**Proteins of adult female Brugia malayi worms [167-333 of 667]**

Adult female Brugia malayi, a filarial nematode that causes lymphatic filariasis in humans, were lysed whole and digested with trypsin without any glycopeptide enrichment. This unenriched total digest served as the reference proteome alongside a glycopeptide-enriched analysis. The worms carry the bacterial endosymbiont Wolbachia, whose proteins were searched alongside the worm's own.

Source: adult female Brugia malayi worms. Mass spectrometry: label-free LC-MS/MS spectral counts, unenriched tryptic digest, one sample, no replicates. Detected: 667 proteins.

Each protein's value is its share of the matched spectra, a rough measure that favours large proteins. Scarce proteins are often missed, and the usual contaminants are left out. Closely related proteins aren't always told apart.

| rank | symbol | protein | share (ppm) |
| --- | --- | --- | --- |
| 167 | P67877 | Cuticular glutathione peroxidase | 1300 |
| 168 | Bma-vdac-1 | Probable voltage-dependent anion-selective channel, putative | 1300 |
| 169 | Bma-tufm-1 | Elongation factor Tu, mitochondrial | 1300 |
| 170 | bma-ttr-45 | Bm4711 | 1300 |
| 171 | cpi-2 | Cystatin cpi-2 | 1300 |
| 172 | Bm13752 | glutamine synthetase | 1300 |
| 173 | bma-rab-11.1 | BMA-RAB-11.1 | 1300 |
| 174 | bma-phb-1 | Prohibitin | 1300 |
| 175 | Prof | Profilin | 1300 |
| 176 | Bma-pptr-1 | Serine/threonine protein phosphatase 2A regulatory subunit | 1300 |
| 177 | Bm13963 | UTP--glucose-1-phosphate uridylyltransferase | 1300 |
| 178 | Bm4113 | Histone H4 | 1300 |
| 179 | Bm8327 | Bm8327 | 1300 |
| 180 | Bm14333 | Chitin-binding type-2 domain-containing protein | 1300 |
| 181 | Bm7929 | Bm7929 | 1300 |
| 182 | bma-eef-1g | eEF-1B gamma | 1300 |
| 183 | Bm13697 | RNA helicase | 1300 |
| 184 | bma-atgp-1.3 | alpha-glucosidase | 1300 |
| 185 | bma-lam-2 | BMA-LAM-2, isoform d | 1300 |
| 186 | Bm4303 | Trypsin inhibitor, putative | 1300 |
| 187 | Bma-vha-12 | Vacuolar proton pump subunit B | 1300 |
| 188 | Bma-mig-6 | Papilin | 1300 |
| 189 | bma-lam-3 | BMA-LAM-3 | 1300 |
| 190 | Bma-dig-1 | Uncharacterized protein | 1300 |
| 191 | Bm1936 | Succinate dehydrogenase [ubiquinone] flavoprotein subunit, mitochondrial | 1300 |
| 192 | A0A4E9FMT1 | Adenosylhomocysteinase | 1300 |
| 193 | bma-rack-1 | Small ribosomal subunit protein RACK1 | 1200 |
| 194 | Bma-rpt-3 | 26S proteasome subunit P45 family protein | 1200 |
| 195 | bma-rho-1.2 | Bm9534 | 1200 |
| 196 | Bm3350 | Inositol-1-monophosphatase | 1200 |
| 197 | bma-spg-7 | BMA-SPG-7, isoform d | 1200 |
| 198 | Bma-prdx-2 | thioredoxin-dependent peroxiredoxin | 1200 |
| 199 | Bma-dnj-19 | DnaJ protein, putative | 1200 |
| 200 | Bma-gst-1 | Glutathione S-transferase | 1200 |
| 201 | bma-rpl-7 | Large ribosomal subunit protein uL30 | 1200 |
| 202 | Bma-fum-1 | fumarate hydratase | 1200 |
| 203 | bma-cnx-1 | BMA-CNX-1, isoform a | 1200 |
| 204 | bma-vha-11 | V-type proton ATPase subunit C | 1200 |
| 205 | bma-mdh-2 | Malate dehydrogenase | 1200 |
| 206 | Bm2001 | Bm2001 | 1200 |
| 207 | Bm4659 | Ubiquitin carboxyl-terminal hydrolase 7 | 1200 |
| 208 | Bm4103 | Bm4103 | 1200 |
| 209 | Bma-pdxk-1 | Pyridoxal kinase | 1200 |
| 210 | Bm17768 | Saccharopine dehydrogenase NADP binding domain-containing protein | 1200 |
| 211 | bma-dpy-30 | Protein dpy-30 homolog | 1200 |
| 212 | Bm6046 | ADP/ATP translocase | 1200 |
| 213 | Bm5853 | Bm5853 | 1200 |
| 214 | Bm1_35060 | Bm7540 | 1200 |
| 215 | bma-cyn-5 | Peptidyl-prolyl cis-trans isomerase | 1200 |
| 216 | Bma-sax-7 | BMA-SAX-7, isoform i | 1200 |
| 217 | Bma-usp-5 | Ubiquitin carboxyl-terminal hydrolase | 1200 |
| 218 | Bm7560 | Bm7560 | 1200 |
| 219 | Bma-cmd-1 | Bm5901 | 1200 |
| 220 | Bm10670 | Strictosidine synthase family protein | 1200 |
| 221 | Bm13877 | DNA sliding clamp PCNA | 1200 |
| 222 | Bma-nap-1 | BMA-NAP-1 | 1200 |
| 223 | bma-lin-53 | Probable histone-binding protein lin-53 | 1200 |
| 224 | CPZ-1 | cathepsin X | 1200 |
| 225 | bma-pat-3 | Integrin beta | 1200 |
| 226 | A0A1I9G0Q5 | Bm2159, isoform f | 1200 |
| 227 | Bm8701 | Bm8701 | 1200 |
| 228 | Bma-srap-1 | BMA-SRAP-1 | 1200 |
| 229 | Bma-lap-2 | Cytosol aminopeptidase domain-containing protein | 1000 |
| 230 | bma-rpt-5 | 26S protease regulatory subunit 6A, putative | 1000 |
| 231 | Bma-cgh-1 | RNA helicase | 1000 |
| 232 | bma-ncs-2 | BMA-NCS-2, isoform a | 1000 |
| 233 | bma-rpt-6 | 26S proteasome regulatory subunit 8 | 1000 |
| 234 | Bm5274 | Bm5274 | 1000 |
| 235 | bma-rsp-3.1 | Bm7293, isoform a | 1000 |
| 236 | Bma-prdx-6 | 1-Cys peroxiredoxin | 1000 |
| 237 | Bm7382 | Bm7382, isoform b | 1000 |
| 238 | bma-pnp-1 | Purine nucleoside phosphorylase | 1000 |
| 239 | bma-pas-5 | Proteasome subunit alpha type | 1000 |
| 240 | Bm1804 | D-lactate dehydratase | 1000 |
| 241 | Bma-ubc-7 | E2 ubiquitin-conjugating enzyme | 1000 |
| 242 | Bm7665 | Glucosidase 2 subunit beta | 1000 |
| 243 | Bma-lgc-34 | BMA-LGC-34, isoform a | 1000 |
| 244 | bma-eftu-2 | BMA-EFTU-2 | 1000 |
| 245 | Bm1_13015 | Bm9021 | 1000 |
| 246 | bma-sqd-1 | BMA-SQD-1 | 1000 |
| 247 | Bm1_01235 | Tropomyosin, putative | 1000 |
| 248 | Bma-copb-2 | Beta'-coat protein | 1000 |
| 249 | bma-rab-6.1 | BMA-RAB-6.2 | 1000 |
| 250 | Bma-asb-1 | ATP synthase subunit b | 1000 |
| 251 | Bm636 | Actin-depolymerizing factor 1, putative | 1000 |
| 252 | bma-exc-4 | Bm10378 | 1000 |
| 253 | bma-rpl-3 | 60S ribosomal protein L3, putative | 1000 |
| 254 | Bma-hrp-1.2 | Bm4012, isoform c | 1000 |
| 255 | Bma-pat-10 | BMA-PAT-10, isoform c | 1000 |
| 256 | bma-inf-1 | Eukaryotic initiation factor 4A | 1000 |
| 257 | Bma-acs-4.1 | long-chain-fatty-acid--CoA ligase | 1000 |
| 258 | Bma-cdc-37 | Hsp90 chaperone protein kinase-targeting subunit | 1000 |
| 259 | bma-tiar-2 | Bm2287 | 1000 |
| 260 | Bm10443 | Bm10443 | 1000 |
| 261 | bma-gdh-1.1 | glutamate dehydrogenase | 1000 |
| 262 | bma-icd-2 | BMA-ICD-2, isoform b | 1000 |
| 263 | Bm1_00275 | Skp1-related protein | 1000 |
| 264 | Bm10909 | Cyanate hydratase | 1000 |
| 265 | bma-rps-2 | Small ribosomal subunit protein uS5 | 870 |
| 266 | bma-rad-23 | UV excision repair protein RAD23 | 870 |
| 267 | bma-prdx-3.1 | thioredoxin-dependent peroxiredoxin | 870 |
| 268 | Bm1_07370 | Heat shock factor binding protein 1, putative | 870 |
| 269 | Bm6822 | Endoplasmic reticulum transmembrane protein | 870 |
| 270 | Bm14036 | Eukaryotic translation initiation factor 5A | 870 |
| 271 | Bma-pkg-1 | cGMP-dependent protein kinase egl-4 | 870 |
| 272 | A0A8L7TKC5 | Pyruvate dehydrogenase E1 component subunit beta | 870 |
| 273 | Bm13695 | Actin-interacting protein 1 | 870 |
| 274 | Bm4557 | PAZ domain containing protein | 870 |
| 275 | Bm13872 | Bm13872 | 870 |
| 276 | Bma-spr-2 | BMA-SPR-2 | 870 |
| 277 | bma-uaf-1 | Splicing factor U2AF subunit | 870 |
| 278 | Bm6238 | Bm6238 | 870 |
| 279 | Bm5308 | Bm5308 | 870 |
| 280 | bma-hprt-1 | Hypoxanthine phosphoribosyltransferase | 870 |
| 281 | Bma-prx-14 | Peroxisomal membrane protein PEX14 | 870 |
| 282 | bma-ccg-1 | BMA-CCG-1, isoform a | 870 |
| 283 | bma-hmgs-1 | Hydroxymethylglutaryl-CoA synthase | 870 |
| 284 | Bm2877 | Histone H2A | 870 |
| 285 | Bm1_36960 | Bm5388, isoform a | 870 |
| 286 | Bma-frm-1 | Moesin/ezrin/radixin homolog 1 | 870 |
| 287 | bma-rpl-13 | 60S ribosomal protein L13 | 870 |
| 288 | bma-lap-1 | Aminopeptidase ZK353.6 in chromosome III, putative | 870 |
| 289 | Bma-arf-1.2 | ADP-ribosylation factor | 870 |
| 290 | bma-fln-2 | BMA-FLN-2, isoform a | 870 |
| 291 | bma-maoc-1 | BMA-MAOC-1 | 870 |
| 292 | bma-mlt-7 | peroxidase | 870 |
| 293 | Bma-cap-1 | F-actin-capping protein subunit alpha | 870 |
| 294 | bma-rpn-1 | 26S proteasome non-ATPase regulatory subunit 2 | 870 |
| 295 | Bma-gsr-1 | Glutathione reductase | 870 |
| 296 | Bm1_28435 | Macrophage migration inhibitory factor homolog | 870 |
| 297 | Bma-sdhb-1 | Succinate dehydrogenase [ubiquinone] iron-sulfur subunit, mitochondrial | 870 |
| 298 | bma-ima-3 | Importin subunit alpha | 870 |
| 299 | bma-txl-1 | Bm6793 | 870 |
| 300 | bma-aco-2.5 | Aconitate hydratase, mitochondrial | 870 |
| 301 | bma-sgt-1 | BMA-SGT-1 | 870 |
| 302 | Bma-vha-16 | V-type proton ATPase subunit | 870 |
| 303 | Bma-asp-4 | ShTK domain containing protein | 870 |
| 304 | Bm3965 | UMP-CMP kinase | 870 |
| 305 | Bm13846 | Ubiquitin carboxyl-terminal hydrolase | 870 |
| 306 | bma-pas-4 | Proteasome subunit alpha type | 870 |
| 307 | Bm5950 | Bm5950, isoform a | 870 |
| 308 | Bm5237 | Glutathione peroxidase | 870 |
| 309 | Bm13727 | Superoxide dismutase | 870 |
| 310 | Bm12956 | Bm12956 | 870 |
| 311 | Bm5053 | Bm5053 | 870 |
| 312 | Bm7873 | Glycogen [starch] synthase | 870 |
| 313 | Bm5701 | C-type lectin domain-containing protein | 870 |
| 314 | Bm2311 | Linker histone H1 and H5 family protein | 870 |
| 315 | Bma-uggt-1 | BMA-UGGT-1 | 870 |
| 316 | Bm8921 | Bm8921 | 870 |
| 317 | bma-trxr-1 | thioredoxin-disulfide reductase (NADPH) | 870 |
| 318 | bma-ltah-1.2 | Bm13802 | 870 |
| 319 | bma-rpt-2 | AAA+ ATPase domain-containing protein | 870 |
| 320 | Bm12331 | Phospholysine phosphohistidine inorganic pyrophosphate phosphatase | 870 |
| 321 | bma-copa-1 | Coatomer subunit alpha | 870 |
| 322 | Bm4580 | ribonuclease H | 870 |
| 323 | bma-unc-112 | BMA-UNC-112 | 870 |
| 324 | bma-rps-3 | 40S ribosomal protein S3 | 870 |
| 325 | Bm17550 | Uncharacterized protein | 870 |
| 326 | bma-phb-2 | Prohibitin | 870 |
| 327 | Bma-unc-108 | BMA-UNC-108 | 870 |
| 328 | bma-ile-1 | BMA-ILE-1 | 870 |
| 329 | bma-dnj-12 | BMA-DNJ-12 | 870 |
| 330 | Bma-unc-116 | Kinesin-like protein | 870 |
| 331 | Bma-immt-1 | MICOS complex subunit MIC60 | 870 |
| 332 | Bma-rpn-2 | 26S proteasome non-ATPase regulatory subunit 1 | 870 |
| 333 | bma-sars-1 | serine--tRNA ligase | 870 |